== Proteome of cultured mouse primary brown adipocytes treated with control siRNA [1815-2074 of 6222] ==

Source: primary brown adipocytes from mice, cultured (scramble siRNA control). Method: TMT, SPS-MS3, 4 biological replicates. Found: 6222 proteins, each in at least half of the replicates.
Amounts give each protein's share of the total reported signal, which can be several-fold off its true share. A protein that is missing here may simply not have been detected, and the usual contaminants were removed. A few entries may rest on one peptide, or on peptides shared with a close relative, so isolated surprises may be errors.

rank	symbol	description	amount (%)
1815	Arl2	ADP-ribosylation factor-like protein 2	0.015
1816	Rps14	Small ribosomal subunit protein uS11	0.015
1817	Mrpl48	39S ribosomal protein L48, mitochondrial	0.015
1818	Gps1	COP9 signalosome complex subunit 1	0.015
1819	Slc4a7	Sodium bicarbonate cotransporter 3	0.015
1820	Pank4	4'-phosphopantetheine phosphatase	0.015
1821	Thumpd1	THUMP domain-containing protein 1	0.015
1822	Pcnp	PEST proteolytic signal-containing nuclear protein	0.015
1823	Cdc16	Cell division cycle protein 16 homolog	0.015
1824	Hspa14	Heat shock 70 kDa protein 14	0.015
1825	Rab1b	Ras-related protein Rab-1B	0.015
1826	Prkra	Interferon-inducible double-stranded RNA-dependent protein kinase activator A	0.015
1827	Ptk2b	Protein-tyrosine kinase 2-beta	0.015
1828	Fam210a	Protein FAM210A	0.015
1829	Samhd1	Deoxynucleoside triphosphate triphosphohydrolase SAMHD1	0.015
1830	Fkbp15	FK506-binding protein 15	0.015
1831	Parn	Poly(A)-specific ribonuclease PARN	0.015
1832	Stk38	Serine/threonine-protein kinase 38	0.015
1833	Ccn1	CCN family member 1	0.015
1834	Gramd1b	Protein Aster-B	0.015
1835	Cyrib	CYFIP-related Rac1 interactor B	0.015
1836	Palmd	Palmdelphin	0.015
1837	Abcf3	ATP-binding cassette sub-family F member 3	0.015
1838	Cd1d1	Antigen-presenting glycoprotein CD1d1	0.015
1839	Ndufa6	NADH dehydrogenase [ubiquinone] 1 alpha subcomplex subunit 6	0.015
1840	Plaat3	Phospholipase A and acyltransferase 3	0.015
1841	As3mt	Arsenite methyltransferase	0.015
1842	Wdr11	WD repeat-containing protein 11	0.015
1843	Ndufaf7	Protein arginine methyltransferase NDUFAF7, mitochondrial	0.015
1844	Dap3	Small ribosomal subunit protein mS29	0.015
1845	M6pr	Cation-dependent mannose-6-phosphate receptor	0.015
1846	Oxa1l	Mitochondrial inner membrane protein OXA1L	0.015
1847	Rab3a	Ras-related protein Rab-3A	0.015
1848	Cnnm2	Metal transporter CNNM2	0.015
1849	Erh	Enhancer of rudimentary homolog	0.015
1850	Man2c1	Alpha-mannosidase 2C1	0.015
1851	Gpat4	Glycerol-3-phosphate acyltransferase 4	0.015
1852	Tpd52l2	Tumor protein D54	0.015
1853	Ythdf3	YTH domain-containing family protein 3	0.015
1854	Usp40	Ubiquitin carboxyl-terminal hydrolase 40	0.015
1855	Dnajb6	DnaJ homolog subfamily B member 6	0.015
1856	Txlng	Gamma-taxilin	0.015
1857	Ddx56	Probable ATP-dependent RNA helicase DDX56	0.015
1858	Mesd	LRP chaperone MESD	0.015
1859	Mmab	Corrinoid adenosyltransferase MMAB	0.015
1860	Emc7	Endoplasmic reticulum membrane protein complex subunit 7	0.015
1861	Prodh	Proline dehydrogenase 1, mitochondrial	0.015
1862	Afg3l1	Mitochondrial inner membrane m-AAA protease component AFG3L1	0.015
1863	Tbc1d8b	TBC1 domain family member 8B	0.015
1864	Mpp7	MAGUK p55 subfamily member 7	0.015
1865	Coa7	Cytochrome c oxidase assembly factor 7	0.015
1866	Ripk2	Receptor-interacting serine/threonine-protein kinase 2	0.015
1867	Fhod1	FH1/FH2 domain-containing protein 1	0.015
1868	Nif3l1	NIF3-like protein 1	0.015
1869	Rps6ka5	Ribosomal protein S6 kinase alpha-5	0.015
1870	Capza2	F-actin-capping protein subunit alpha-2	0.015
1871	Slc25a25	Mitochondrial adenyl nucleotide antiporter SLC25A25	0.015
1872	Rps15	Small ribosomal subunit protein uS19	0.015
1873	Pofut1	GDP-fucose protein O-fucosyltransferase 1	0.015
1874	Mcts1	Malignant T-cell-amplified sequence 1	0.015
1875	Nasp	Nuclear autoantigenic sperm protein	0.015
1876	Plin5	Perilipin-5	0.015
1877	Crkl	Crk-like protein	0.015
1878	Acbd5	Acyl-CoA-binding domain-containing protein 5	0.015
1879	Rtn4ip1	NAD(P)H oxidoreductase RTN4IP1, mitochondrial	0.015
1880	Nxf1	Nuclear RNA export factor 1	0.015
1881	Parva	Alpha-parvin	0.015
1882	Clip1	CAP-Gly domain-containing linker protein 1	0.015
1883	Ppp6r3	Serine/threonine-protein phosphatase 6 regulatory subunit 3	0.015
1884	Ddx27	Probable ATP-dependent RNA helicase DDX27	0.015
1885	Stx12	Syntaxin-12	0.015
1886	Sqstm1	Sequestosome-1	0.015
1887	Impa1	Inositol monophosphatase 1	0.015
1888	H2ax	Histone H2AX	0.015
1889	Mios	GATOR2 complex protein MIOS	0.015
1890	Cbr2	Carbonyl reductase [NADPH] 2	0.015
1891	Trappc12	Trafficking protein particle complex subunit 12	0.015
1892	Nudt21	Cleavage and polyadenylation specificity factor subunit 5	0.015
1893	Supt5h	Transcription elongation factor SPT5	0.015
1894	Acap2	Arf-GAP with coiled-coil, ANK repeat and PH domain-containing protein 2	0.015
1895	Anapc1	Anaphase-promoting complex subunit 1	0.015
1896	Lactb	Serine beta-lactamase-like protein LACTB, mitochondrial	0.015
1897	Mrps10	Small ribosomal subunit protein uS10m	0.015
1898	Dhodh	Dihydroorotate dehydrogenase (quinone), mitochondrial	0.015
1899	Cog6	Conserved oligomeric Golgi complex subunit 6	0.015
1900	Arhgap35	Rho GTPase-activating protein 35	0.015
1901	Micall1	MICAL-like protein 1	0.015
1902	Ampd2	AMP deaminase 2	0.015
1903	Hnrnpf	Heterogeneous nuclear ribonucleoprotein F	0.015
1904	Ube2n	Ubiquitin-conjugating enzyme E2 N	0.015
1905	Irf2bp2	Interferon regulatory factor 2-binding protein 2	0.015
1906	Pon3	Serum paraoxonase/lactonase 3	0.015
1907	Vps39	Vam6/Vps39-like protein	0.015
1908	Agps	Alkyldihydroxyacetonephosphate synthase, peroxisomal	0.014
1909	Gstk1	Glutathione S-transferase kappa 1	0.014
1910	Stx18	Syntaxin-18	0.014
1911	Eif2b4	Translation initiation factor eIF2B subunit delta	0.014
1912	Fkbp3	Peptidyl-prolyl cis-trans isomerase FKBP3	0.014
1913	Psmb6	Proteasome subunit beta type-6	0.014
1914	Pafah2	Platelet-activating factor acetylhydrolase 2, cytoplasmic	0.014
1915	Rad23b	UV excision repair protein RAD23 homolog B	0.014
1916	Seh1l	Nucleoporin SEH1	0.014
1917	Wdr43	WD repeat-containing protein 43	0.014
1918	Sephs1	Selenide, water dikinase 1	0.014
1919	Tbk1	Serine/threonine-protein kinase TBK1	0.014
1920	Gpx4	Phospholipid hydroperoxide glutathione peroxidase GPX4	0.014
1921	Gemin5	Gem-associated protein 5	0.014
1922	Patl1	Protein PAT1 homolog 1	0.014
1923	Slc30a9	Proton-coupled zinc antiporter SLC30A9, mitochondrial	0.014
1924	Nt5dc2	5'-nucleotidase domain-containing 2	0.014
1925	Srsf6	Serine/arginine-rich splicing factor 6	0.014
1926	Naa35	N-alpha-acetyltransferase 35, NatC auxiliary subunit	0.014
1927	Tsg101	Tumor susceptibility gene 101 protein	0.014
1928	Rps25	Small ribosomal subunit protein eS25	0.014
1929	Hectd3	E3 ubiquitin-protein ligase HECTD3	0.014
1930	Stt3b	Dolichyl-diphosphooligosaccharide--protein glycosyltransferase subunit STT3B	0.014
1931	Fam3c	Protein FAM3C	0.014
1932	Wbp2	WW domain-binding protein 2	0.014
1933	Uhrf1bp1	UHRF1 (ICBP90)-binding protein 1	0.014
1934	Ilf2	Interleukin enhancer-binding factor 2	0.014
1935	Ubxn6	UBX domain-containing protein 6	0.014
1936	Rpl35	Large ribosomal subunit protein uL29	0.014
1937	Atad1	Outer mitochondrial transmembrane helix translocase	0.014
1938	Wdr82	WD repeat-containing protein 82	0.014
1939	Cpne3	Copine-3	0.014
1940	Niban2	Protein Niban 2	0.014
1941	Abhd5	1-acylglycerol-3-phosphate O-acyltransferase ABHD5	0.014
1942	Ndufs5	NADH dehydrogenase [ubiquinone] iron-sulfur protein 5	0.014
1943	Eif1b	Eukaryotic translation initiation factor 1b	0.014
1944	Elob	Elongin-B	0.014
1945	Nfia	Nuclear factor 1 A-type	0.014
1946	Cops3	COP9 signalosome complex subunit 3	0.014
1947	Cisd2	CDGSH iron-sulfur domain-containing protein 2	0.014
1948	Ppox	Protoporphyrinogen oxidase	0.014
1949	Rsl1d1	Ribosomal L1 domain-containing protein 1	0.014
1950	Nup54	Nuclear pore complex protein Nup54	0.014
1951	Znf207	BUB3-interacting and GLEBS motif-containing protein ZNF207	0.014
1952	Mad1l1	Mitotic spindle assembly checkpoint protein MAD1	0.014
1953	Tm9sf2	Transmembrane 9 superfamily member 2	0.014
1954	Dhrs7b	Dehydrogenase/reductase SDR family member 7B	0.014
1955	Lnpk	Endoplasmic reticulum junction formation protein lunapark	0.014
1956	Dlc1	Rho GTPase-activating protein 7	0.014
1957	Snrpa	U1 small nuclear ribonucleoprotein A	0.014
1958	Rdh13	Retinol dehydrogenase 13	0.014
1959	Ears2	Nondiscriminating glutamyl-tRNA synthetase EARS2, mitochondrial	0.014
1960	Mpc2	Mitochondrial pyruvate carrier 2	0.014
1961	Appl1	DCC-interacting protein 13-alpha	0.014
1962	Mrps34	Small ribosomal subunit protein mS34	0.014
1963	Pcyt1a	Choline-phosphate cytidylyltransferase A	0.014
1964	Scpep1	Retinoid-inducible serine carboxypeptidase	0.014
1965	Hnrnpa0	Heterogeneous nuclear ribonucleoprotein A0	0.014
1966	Tex2	Testis-expressed protein 2	0.014
1967	Dock1	Dedicator of cytokinesis protein 1	0.014
1968	Ttc38	Tetratricopeptide repeat protein 38	0.014
1969	Phospho1	Phosphoethanolamine/phosphocholine phosphatase	0.014
1970	Mrps6	Small ribosomal subunit protein bS6m	0.014
1971	Sgcd	Delta-sarcoglycan	0.014
1972	Mgst3	Glutathione S-transferase 3, mitochondrial	0.014
1973	Mcee	Methylmalonyl-CoA epimerase, mitochondrial	0.014
1974	Utp14a	U3 small nucleolar RNA-associated protein 14 homolog A	0.014
1975	Psmb7	Proteasome subunit beta type-7	0.014
1976	Slc25a12	Electrogenic aspartate/glutamate antiporter SLC25A12, mitochondrial	0.014
1977	Oxr1	Oxidation resistance protein 1	0.014
1978	Pdia5	Protein disulfide-isomerase A5	0.014
1979	Uap1	UDP-N-acetylhexosamine pyrophosphorylase	0.014
1980	Pomgnt1	Protein O-linked-mannose beta-1,2-N-acetylglucosaminyltransferase 1	0.014
1981	Rpl21	Large ribosomal subunit protein eL21	0.014
1982	Gorasp2	Golgi reassembly-stacking protein 2	0.014
1983	Srrm1	Serine/arginine repetitive matrix protein 1	0.014
1984	Mapk9	Mitogen-activated protein kinase 9	0.014
1985	Rars2	Probable arginine--tRNA ligase, mitochondrial	0.014
1986	Cd2ap	CD2-associated protein	0.014
1987	Fhl3	Four and a half LIM domains protein 3	0.014
1988	Fam98a	Protein FAM98A	0.014
1989	Ubr5	E3 ubiquitin-protein ligase UBR5	0.014
1990	Ak4	Adenylate kinase 4, mitochondrial	0.014
1991	Bltp3b	Bridge-like lipid transfer protein family member 3B	0.014
1992	Dimt1	Dimethyladenosine transferase	0.014
1993	Mtch2	Mitochondrial carrier homolog 2	0.014
1994	Rab11b	Ras-related protein Rab-11B	0.014
1995	Heatr1	HEAT repeat-containing 1	0.014
1996	Galnt2	Polypeptide N-acetylgalactosaminyltransferase 2	0.014
1997	Cpsf6	Cleavage and polyadenylation specificity factor subunit 6	0.014
1998	Dtymk	Thymidylate kinase	0.014
1999	Nup88	Nuclear pore complex protein Nup88	0.014
2000	Gpx7	Glutathione peroxidase 7	0.014
2001	Miga2	Mitoguardin 2	0.014
2002	Ntan1	Protein N-terminal asparagine amidohydrolase	0.014
2003	Bub3	Mitotic checkpoint protein BUB3	0.014
2004	Cdc5l	Cell division cycle 5-like protein	0.014
2005	Aars2	Alanine--tRNA ligase, mitochondrial	0.014
2006	Pafah1b3	Platelet-activating factor acetylhydrolase IB subunit alpha1	0.014
2007	Stau1	Double-stranded RNA-binding protein Staufen homolog 1	0.014
2008	U2surp	U2 snRNP-associated SURP motif-containing protein	0.014
2009	Ndufa4	Cytochrome c oxidase subunit NDUFA4	0.014
2010	Mtg1	Mitochondrial ribosome-associated GTPase 1	0.014
2011	Vps18	Vacuolar protein sorting-associated protein 18 homolog	0.014
2012	Bola3	BolA-like protein 3	0.014
2013	Ubfd1	Ubiquitin domain-containing protein UBFD1	0.014
2014	Acot13	Acyl-coenzyme A thioesterase 13	0.014
2015	Atp9b	Probable phospholipid-transporting ATPase IIB	0.014
2016	Ap1g2	AP-1 complex subunit gamma-like 2	0.014
2017	Phkg2	Phosphorylase b kinase gamma catalytic chain, liver/testis isoform	0.014
2018	Rps18	Small ribosomal subunit protein uS13	0.014
2019	Stub1	E3 ubiquitin-protein ligase CHIP	0.014
2020	Nf2	Merlin	0.014
2021	Rbm17	Splicing factor 45	0.014
2022	Mrs2	Magnesium transporter MRS2 homolog, mitochondrial	0.014
2023	Tomm6	Mitochondrial import receptor subunit TOM6 homolog	0.014
2024	Mecp2	Methyl-CpG-binding protein 2	0.014
2025	Wdr26	WD repeat-containing protein 26	0.013
2026	Atpaf2	ATP synthase mitochondrial F1 complex assembly factor 2	0.013
2027	Strn4	Striatin-4	0.013
2028	Rbm12	RNA-binding protein 12	0.013
2029	Arl6ip5	PRA1 family protein 3	0.013
2030	Top3b	DNA topoisomerase 3-beta-1	0.013
2031	Rps7	Small ribosomal subunit protein eS7	0.013
2032	Mydgf	Myeloid-derived growth factor	0.013
2033	Fabp3	Fatty acid-binding protein, heart	0.013
2034	Ubqln1	Ubiquilin-1	0.013
2035	Dis3	Exosome complex exonuclease RRP44	0.013
2036	Plcd1	1-phosphatidylinositol 4,5-bisphosphate phosphodiesterase delta-1	0.013
2037	Tbcb	Tubulin-folding cofactor B	0.013
2038	Mrpl47	Large ribosomal subunit protein uL29m	0.013
2039	Ctif	CBP80/20-dependent translation initiation factor	0.013
2040	Skic8	Superkiller complex protein 8	0.013
2041	Trabd	TraB domain-containing protein	0.013
2042	Echdc2	Enoyl-CoA hydratase domain-containing protein 2, mitochondrial	0.013
2043	Prorsd1	Prolyl-tRNA synthetase associated domain-containing protein 1	0.013
2044	Hdgfl2	Hepatoma-derived growth factor-related protein 2	0.013
2045	Nub1	NEDD8 ultimate buster 1	0.013
2046	Rab5b	Ras-related protein Rab-5B	0.013
2047	Flot1	Flotillin-1	0.013
2048	Mcam	Cell surface glycoprotein MUC18	0.013
2049	Txndc12	Thioredoxin domain-containing protein 12	0.013
2050	Tbc1d13	TBC1 domain family member 13	0.013
2051	Abhd16a	Phosphatidylserine lipase ABHD16A	0.013
2052	Sh3bp5l	SH3 domain-binding protein 5-like	0.013
2053	Rps8	Small ribosomal subunit protein eS8	0.013
2054	Pgls	6-phosphogluconolactonase	0.013
2055	Ugt1a6	UDP-glucuronosyltransferase 1A6	0.013
2056	Uba5	Ubiquitin-like modifier-activating enzyme 5	0.013
2057	Cul4a	Cullin-4A	0.013
2058	Arhgef1	Rho guanine nucleotide exchange factor 1	0.013
2059	Naga	Alpha-N-acetylgalactosaminidase	0.013
2060	Ppfibp1	Liprin-beta-1	0.013
2061	Col18a1	Collagen alpha-1(XVIII) chain	0.013
2062	Elmod2	ELMO domain-containing protein 2	0.013
2063	Aqr	RNA helicase aquarius	0.013
2064	Rab12	Ras-related protein Rab-12	0.013
2065	Phkb	Phosphorylase b kinase regulatory subunit beta	0.013
2066	Slc25a42	Mitochondrial coenzyme A transporter SLC25A42	0.013
2067	Eif2b3	Eukaryotic translation initiation factor 2B, subunit 3	0.013
2068	Ppcs	Phosphopantothenate--cysteine ligase	0.013
2069	Prpf31	U4/U6 small nuclear ribonucleoprotein Prp31	0.013
2070	Svil	Supervillin	0.013
2071	Rab2a	Ras-related protein Rab-2A	0.013
2072	Txnrd2	Thioredoxin reductase 2, mitochondrial	0.013
2073	Papola	Poly(A) polymerase alpha	0.013
2074	Wdr73	Integrator complex assembly factor WDR73	0.013